**Bos taurus ENPEP Aminopeptidase [F1MEM5]**

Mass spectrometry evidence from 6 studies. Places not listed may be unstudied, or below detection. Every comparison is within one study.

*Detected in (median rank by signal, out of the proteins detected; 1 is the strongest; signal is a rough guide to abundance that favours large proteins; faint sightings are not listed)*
- blastocyst  #100 of 2200 (2 studies, 78 to 130)
- kidney  #160 of 5200 (1 study)
- sperm  #1100 of 1700 (1 study)

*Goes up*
- pools of 4 in vivo-developed embryos from Holstein donor cows; blastocyst vs 8-12 cell stage: quantified only in blastocyst (n=4)

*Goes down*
- small extracellular vesicles isolated by ultracentrifugation from foetal bovine serum; heat inactivation after EV depletion vs heat inactivation before EV depletion: 1.8× (n=3)